## RPL23A, Large ribosomal subunit protein uL23 in Homo sapiens [P62750] (entries 1 to 255 of 1278)

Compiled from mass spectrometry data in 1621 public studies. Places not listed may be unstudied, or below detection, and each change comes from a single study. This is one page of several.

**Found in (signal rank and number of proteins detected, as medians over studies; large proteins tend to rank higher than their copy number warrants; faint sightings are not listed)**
SEM cells [no. 22 of 8100 (1 study)]
Flp-In 293 cells [no. 33 of 7700 (1 study)]
kidney endothelial cells [no. 49 of 8500 (1 study)]
brain endothelial cells [no. 52 of 8500 (1 study)]
SK-MEL-2 cells [no. 51 of 6600 (1 study)]
LPS141 cells [no. 54 of 6600 (1 study)]
telencephalic organoids [no. 51 of 5900 (1 study)]
lung endothelial cells [no. 67 of 8500 (1 study)]
blood outgrowth endothelial cells [no. 67 of 8300 (1 study)]
HEK293 Flp-In cells [no. 70 of 8400 (1 study)]
IMR-90 cells [no. 67 of 7500 (1 study)]
Flp-In T-REx 293 cells [no. 71 of 8300 (1 study)]
A375R cells [no. 59 of 5600 (1 study)]
iPSC-derived dopaminergic neurons [no. 76 of 8800 (1 study)]
liver endothelial cells [no. 77 of 8400 (1 study)]
EGI-1 cells [no. 64 of 5800 (1 study)]
H441 cells [no. 75 of 7600 (3 studies, 49 to 250)]
colon cancer cells [no. 68 of 6100 (1 study)]
hematopoietic stem cells [no. 55 of 3500 (1 study)]
cardiac endothelial cells [no. 86 of 8400 (1 study)]
neural stem cells [no. 87 of 8400 (2 studies, 85 to 89)]
aortic smooth muscle cells [no. 69 of 5300 (1 study)]
MEL202 R625G-DEG cells [no. 85 of 7900 (1 study)]
LN-18 cells [no. 46 of 2300 (1 study)]
prostate cancer organoids [no. 82 of 7100 (1 study)]
gingival epithelial cells [no. 33 of 1100 (1 study)]
HD-MB03 cells [no. 66 of 4300 (2 studies, 61 to 70)]
lymphoma cell lines [no. 97 of 9100 (1 study)]
microglia [no. 91 of 7200 (1 study)]
SK-MEL-147 cells [no. 96 of 8000 (1 study)]
BLM cells [no. 98 of 7700 (1 study)]
KM12 cells [no. 84 of 5500 (2 studies, 69 to 100)]
JHOC-5 cells [no. 96 of 6900 (2 studies, 27 to 160)]
embryo [no. 41 of 1200 (1 study)]
HT-1080 cells [no. 85 of 5000 (5 studies, 55 to 190)]
glioma stem cells [no. 100 of 7000 (3 studies, 97 to 150)]
Ramos cells [no. 82 of 4500 (5 studies, 64 to 220)]
iPSC-derived midbrain progenitor cells [no. 100 of 6700 (1 study)]
HEL cells [no. 91 of 5500 (1 study)]
intrahepatic cholangiocarcinoma cell lines [no. 65 of 2700 (1 study)]
cholangiocytes [no. 110 of 7500 (1 study)]
HEK293A cells [no. 85 of 4400 (1 study)]
valve interstitial cells [no. 110 of 7600 (1 study)]
OMM2.5 cells [no. 76 of 3400 (1 study)]
DAOY cells [no. 100 of 5900 (2 studies, 98 to 100)]
colon goblet cells [no. 110 of 6800 (1 study)]
teratoma [no. 78 of 3400 (1 study)]
A431 cells [no. 110 of 6200 (4 studies, 92 to 270)]
neurons [no. 110 of 5800 (1 study)]
H460 cells [no. 96 of 4800 (2 studies, 51 to 140)]
Merkel cell carcinoma xenograft tumor (Homo sapiens with Mus musculus) [no. 150 of 11000 (1 study)]
exocrine pancreas [no. 110 of 5800 (2 studies, 65 to 150)]
HMEC-1 cells [no. 83 of 3300 (1 study)]
NCI-H2030 cells [no. 110 of 5600 (2 studies, 65 to 150)]
H1299 cells [no. 120 of 7300 (3 studies, 29 to 150)]
cancer cell lines [no. 120 of 6900 (2 studies, 47 to 200)]
293T cells (Homo sapiens with Severe acute respiratory syndrome coronavirus 2) [no. 130 of 7600 (1 study)]
1321N1 cells [no. 160 of 11000 (1 study)]
SUM159PT cells [no. 110 of 5600 (6 studies, 42 to 860)]
imBMEP-A cells [no. 91 of 3500 (1 study)]
double-positive cells [no. 120 of 5800 (1 study)]
LS180 cells [no. 160 of 11000 (1 study)]
HMy2.C1R cells [no. 140 of 7700 (1 study)]
A1847 cells [no. 100 of 4400 (1 study)]
endothelial colony forming cells [no. 150 of 8300 (1 study)]
aortic endothelial cells [no. 130 of 6100 (2 studies, 70 to 180)]
LNCaP AI cells [no. 130 of 6700 (1 study)]
trophectoderm-like cells [no. 150 of 8600 (1 study)]
maternal-fetal contact region [no. 58 of 1200 (1 study)]
SCC61 cells [no. 96 of 3300 (1 study)]
SK-N-BE(2)-C cells [no. 120 of 4700 (1 study)]
ES-2 cells [no. 120 of 4800 (1 study)]
A549-ACE2 cells (Homo sapiens with Severe acute respiratory syndrome-related coronavirus) [no. 130 of 5700 (1 study)]
iPSC-derived astrocytes (Homo sapiens with JC polyomavirus) [no. 150 of 7600 (1 study)]
TIG-3 cells [no. 140 of 6700 (1 study)]
AC16 cells [no. 140 of 6500 (2 studies, 41 to 240)]
A375 cells [no. 130 of 5600 (16 studies, middle half 100 to 230)]
KM12C cells [no. 150 of 6800 (1 study)]
Huh7 cells [no. 140 of 6500 (14 studies, middle half 82 to 230)]
MV4-11 cells [no. 150 of 6300 (6 studies, 41 to 340)]
Calu-3 cells [no. 160 of 7400 (2 studies, 82 to 230)]
HLE-B3 cells [no. 130 of 4600 (1 study)]
BE(2)-C cells [no. 140 of 5400 (2 studies, 51 to 220)]
pluripotent stem cells [no. 140 of 5600 (1 study)]
pancreas [no. 110 of 3600 (6 studies, 49 to 280)]
IGROV1 cells [no. 140 of 5200 (1 study)]
OCI-AML3 cells [no. 130 of 4300 (3 studies, 93 to 350)]
MUTZ-3 cells [no. 120 of 4200 (1 study)]
SK-MEL-28 cells [no. 160 of 7000 (2 studies, 140 to 190)]
SK-N-BE(2) cells [no. 160 of 6600 (2 studies, 68 to 250)]
adipose-derived stem cells [no. 110 of 3100 (1 study)]
MEG-01 cells [no. 170 of 7300 (2 studies, 27 to 310)]
KM12SM cells [no. 160 of 6700 (1 study)]
WM239A cells [no. 170 of 7200 (1 study)]
H1792 cells [no. 110 of 2900 (1 study)]
ChiPS4 cells [no. 120 of 3900 (1 study)]
SNU-475 cells [no. 65 of 1000 (1 study)]
epidermis of skin equivalent [no. 120 of 3700 (1 study)]
KM12L4a cells [no. 150 of 5600 (1 study)]
U1 cells (Homo sapiens with Human immunodeficiency virus 1) [no. 160 of 6400 (1 study)]
colorectal adenoma [no. 150 of 5200 (2 studies, 99 to 200)]
skin dermal-epidermal junction [no. 63 of 920 (1 study)]
SiHa cells (Homo sapiens with Human papillomavirus type 16) [no. 130 of 3900 (1 study)]
NIH:OVCAR-3 cells [no. 150 of 4900 (1 study)]
brain organoids (Homo sapiens with Oropouche virus) [no. 150 of 5200 (1 study)]
rectal cancer [no. 130 of 4000 (1 study)]
T-REx-293 cells [no. 180 of 7100 (2 studies, 170 to 190)]
SK-BR-3 cells [no. 160 of 5600 (3 studies, 130 to 1000)]
PSN1 cells [no. 200 of 8900 (1 study)]
RCC4 cells [no. 170 of 6300 (1 study)]
HUVEC [no. 170 of 6000 (7 studies, 69 to 430)]
iPSC-derived cardioids [no. 150 of 4600 (1 study)]
HCC1937 cells [no. 140 of 4100 (1 study)]
U-87 MG cells [no. 160 of 5200 (4 studies, 110 to 360)]
A549-ACE2 cells (Homo sapiens with Severe acute respiratory syndrome coronavirus 2) [no. 170 of 5700 (3 studies, 120 to 710)]
differentiated neural progenitor cells [no. 170 of 5900 (1 study)]
ERα-CALUX cells [no. 150 of 4700 (1 study)]
neural progenitor cells [no. 170 of 5700 (5 studies, 38 to 1000)]
CD8+ CAR-T cells [no. 180 of 6400 (1 study)]
head and neck squamous cell carcinoma tumor [no. 210 of 9200 (1 study)]
gingival fibroblasts (Homo sapiens with Human alphaherpesvirus 1) [no. 160 of 5200 (1 study)]
HAP1 cells [no. 190 of 7000 (12 studies, middle half 78 to 290)]
pancreatic cancer cells [no. 180 of 6300 (3 studies, 140 to 480)]
Jurkat cells [no. 160 of 5000 (20 studies, middle half 100 to 320)]
gastric cancer cell lines [no. 200 of 7500 (1 study)]
olfactory neuroepithelial cells [no. 130 of 2900 (1 study)]
hESC-derived organoids [no. 200 of 7200 (1 study)]
leukemic stem/progenitor cells [no. 210 of 7800 (1 study)]
SH-SY5Y cells [no. 200 of 7100 (16 studies, middle half 150 to 320)]
liver sinusoidal endothelial cells [no. 190 of 6800 (1 study)]
A549-ACE2 cells [no. 180 of 5700 (3 studies, 120 to 700)]
SNU-C5 cells (Homo sapiens with Escherichia coli) [no. 220 of 9100 (1 study)]
bone marrow mesenchymal progenitor cells [no. 140 of 3500 (1 study)]
A549 cells (Homo sapiens with Influenza A virus) [no. 200 of 7100 (4 studies, 48 to 230)]
tumor pericytes [no. 180 of 5600 (1 study)]
EA.hy926 cells [no. 210 of 7900 (2 studies, 140 to 280)]
fibroblasts (Homo sapiens with human cytomegalovirus) [no. 190 of 6600 (1 study)]
mammary xenograft tumor (Homo sapiens with Mus musculus) [no. 210 of 8100 (1 study)]
KGN cells [no. 150 of 4100 (3 studies, 120 to 420)]
143B cells [no. 160 of 4500 (1 study)]
A2780 cells [no. 190 of 6100 (4 studies, 110 to 300)]
Huh7 cells (Homo sapiens with MERS coronavirus) [no. 200 of 6900 (1 study)]
SQ20B cells [no. 140 of 3200 (1 study)]
HEK293 cells [no. 180 of 5500 (52 studies, middle half 120 to 230)]
DU145 cells [no. 190 of 6200 (2 studies, 140 to 240)]
MCF10A cells [no. 140 of 3400 (11 studies, middle half 130 to 180)]
mobilized peripheral blood CD34+ cells [no. 220 of 8300 (1 study)]
oral squamous cell carcinoma [no. 170 of 4600 (1 study)]
Huh7 cells (Homo sapiens with Zika virus) [no. 100 of 1800 (1 study)]
293T cells [no. 180 of 5400 (2 studies, 130 to 230)]
SNU-C5 cells [no. 220 of 8000 (1 study)]
H9 embryonic stem cells [no. 170 of 4600 (1 study)]
VCaP cells [no. 200 of 6300 (2 studies, 51 to 340)]
OVSAHO cells [no. 180 of 5000 (1 study)]
RKO cells [no. 180 of 5200 (9 studies, middle half 130 to 260)]
NT2-D1 cells [no. 180 of 4800 (1 study)]
iPSC-derived cardiomyocyte differentiation culture [no. 170 of 4400 (1 study)]
K562 cells [no. 200 of 5900 (24 studies, middle half 140 to 250)]
H1944 cells [no. 130 of 2700 (1 study)]
THP-1 cells (Homo sapiens with Semliki Forest virus) [no. 180 of 4900 (1 study)]
AC16 cells (Homo sapiens with Severe acute respiratory syndrome coronavirus 2) [no. 170 of 4400 (1 study)]
skin organoid epidermis [no. 220 of 7100 (1 study)]
Huh7 cells (Homo sapiens with Severe acute respiratory syndrome coronavirus 2) [no. 200 of 5900 (2 studies, 170 to 230)]
HT-29 cells [no. 220 of 7100 (6 studies, 110 to 880)]
Huh7 xenograft tumor (Homo sapiens with Mus musculus) [no. 170 of 4400 (1 study)]
A549 cells [no. 200 of 6200 (31 studies, middle half 120 to 340)]
SKOV3-IP1 cells [no. 210 of 6300 (1 study)]
stratum corneum [no. 160 of 3500 (1 study)]
NALM-6 cells [no. 240 of 8100 (1 study)]
SW480 cells [no. 220 of 6500 (9 studies, middle half 180 to 320)]
outer foreskin [no. 66 of 600 (1 study)]
OCI-AML2 cells [no. 200 of 5200 (2 studies, 96 to 300)]
SNU-387 cells [no. 220 of 6300 (2 studies, 140 to 300)]
SK-MEL-239 cells [no. 190 of 4700 (1 study)]
mesenchymal stem cells [no. 190 of 4800 (4 studies, 37 to 320)]
JSQ-3 cells [no. 160 of 3300 (1 study)]
intermediate monocytes [no. 180 of 4100 (1 study)]
AGS cells [no. 200 of 5300 (3 studies, 170 to 330)]
OCI cells [no. 150 of 2900 (1 study)]
U-937 cells [no. 200 of 4900 (7 studies, 89 to 320)]
embryonic stem cells [no. 240 of 7100 (6 studies, 61 to 550)]
OPM-2 cells [no. 260 of 8100 (1 study)]
AML cells [no. 220 of 5800 (4 studies, 190 to 310)]
inner foreskin [no. 69 of 580 (1 study)]
HEK293T cells [no. 200 of 5100 (48 studies, middle half 130 to 330)]
LM2 cells [no. 250 of 7400 (1 study)]
VL-17A cells [no. 220 of 6100 (1 study)]
activated CD4+ T cells [no. 170 of 3400 (1 study)]
spleen [no. 160 of 3200 (1 study)]
GAMG cells [no. 240 of 7000 (2 studies, 180 to 300)]
small intestine epithelium [no. 86 of 890 (1 study)]
LP-1 cells [no. 260 of 8100 (1 study)]
HFF-1 cells (Homo sapiens with Human betaherpesvirus 5) [no. 210 of 5100 (1 study)]
diffuse intrinsic pontine glioma cells [no. 150 of 2600 (1 study)]
HK-2 cells (Homo sapiens with Severe acute respiratory syndrome coronavirus 2) [no. 200 of 4300 (1 study)]
NCI-H660 cells [no. 290 of 9500 (1 study)]
SK-N-SH cells (Homo sapiens with Severe acute respiratory syndrome coronavirus 2) [no. 200 of 4600 (1 study)]
SW1990 cells [no. 250 of 7000 (1 study)]
SD-1 cells [no. 220 of 5700 (1 study)]
C3A cells [no. 180 of 3400 (1 study)]
HEL92.1.7 cells [no. 230 of 5800 (1 study)]
SeAx cells [no. 180 of 3500 (1 study)]
HCT116 cells [no. 220 of 5300 (33 studies, middle half 160 to 270)]
ovarian tumor [no. 260 of 7300 (3 studies, 170 to 420)]
hTERT RPE-1 cells [no. 260 of 7100 (3 studies, 170 to 2400)]
SK-HEP-1 cells [no. 180 of 3600 (1 study)]
CuFi-5 cells [no. 180 of 3700 (1 study)]
stem cell-derived cerebral organoids [no. 230 of 5600 (1 study)]
ovarian carcinoma [no. 200 of 4400 (1 study)]
pancreatic neuroendocrine neoplasm [no. 260 of 7000 (1 study)]
HUVEC-CS cells [no. 240 of 5900 (1 study)]
MM6 cells [no. 240 of 5900 (1 study)]
HCC827 cells [no. 210 of 4500 (2 studies, 200 to 220)]
astrocytes (Homo sapiens with Human immunodeficiency virus 1 with Severe acute respiratory syndrome coronavirus 2) [no. 230 of 5600 (1 study)]
limbal epithelial stem cells [no. 200 of 4100 (1 study)]
bronchial epithelial cells [no. 190 of 3700 (3 studies, 190 to 400)]
WM989-A6-G3 cells [no. 53 of 280 (1 study)]
alveolar type 2 epithelial cells [no. 160 of 2600 (1 study)]
neuroepithelial stem cells [no. 180 of 3200 (1 study)]
MelJuSo cells [no. 220 of 5000 (2 studies, 170 to 280)]
Ishikawa cells [no. 230 of 5400 (2 studies, 220 to 240)]
melanoma tumor [no. 160 of 2700 (1 study)]
transplanted colon organoids [no. 220 of 4700 (1 study)]
1BR3-hTERT cells [no. 270 of 7400 (1 study)]
RD cells [no. 280 of 7700 (2 studies, 210 to 350)]
KURAMOCHI cells [no. 230 of 5100 (1 study)]
HepG2 cells [no. 240 of 5700 (22 studies, middle half 97 to 420)]
astrocytes (Homo sapiens with Severe acute respiratory syndrome coronavirus 2) [no. 240 of 5600 (1 study)]
MOLM-13 cells [no. 220 of 4800 (4 studies, 24 to 1100)]
NCI-H1650 cells [no. 190 of 3300 (1 study)]
PNT1A cells [no. 240 of 5300 (1 study)]
PC-3 cells [no. 230 of 5200 (11 studies, middle half 200 to 330)]
breast cell lines [no. 160 of 2300 (1 study)]
BT-20 cells [no. 250 of 6000 (2 studies, 140 to 360)]
induced regulatory T cells [no. 190 of 3500 (1 study)]
HEK293T cells (Homo sapiens with Severe acute respiratory syndrome coronavirus 2) [no. 240 of 5200 (1 study)]
kidney organoids [no. 200 of 3800 (2 studies, 180 to 230)]
Caco-2 cells (Homo sapiens with Severe acute respiratory syndrome coronavirus 2) [no. 230 of 5100 (4 studies, 140 to 870)]
THP-1 cells [no. 220 of 4600 (18 studies, middle half 140 to 290)]
DKFZ-BT40 cells [no. 250 of 5600 (1 study)]
umbilical vein endothelial cells [no. 210 of 4100 (6 studies, 140 to 330)]
HGEK-16 gingival keratinocytes (Homo sapiens with Aggregatibacter aphrophilus with Aggregatibacter actinomycetemcomitans) [no. 190 of 3300 (1 study)]
cultured cancer cells [no. 300 of 8300 (1 study)]
honeycomb cyst airway [no. 200 of 3500 (1 study)]
HGEK-16 gingival keratinocytes [no. 180 of 3100 (1 study)]
DLD-1 cells [no. 200 of 3800 (9 studies, middle half 180 to 240)]
SK-N-BE(2) cells (Homo sapiens with Human alphaherpesvirus 3) [no. 250 of 5600 (1 study)]
OV81.2 cells [no. 280 of 7200 (1 study)]
OECM-1 cells [no. 270 of 6700 (1 study)]
amniotic fluid cells [no. 170 of 2700 (1 study)]
induced pluripotent stem cells [no. 280 of 7000 (20 studies, middle half 150 to 370)]
endometrial organoids [no. 110 of 1100 (1 study)]
lung adenocarcinoma cells [no. 250 of 5600 (3 studies, 250 to 470)]
HPNE cells [no. 240 of 4900 (1 study)]
LGG275 astrocytoma cells [no. 250 of 5300 (1 study)]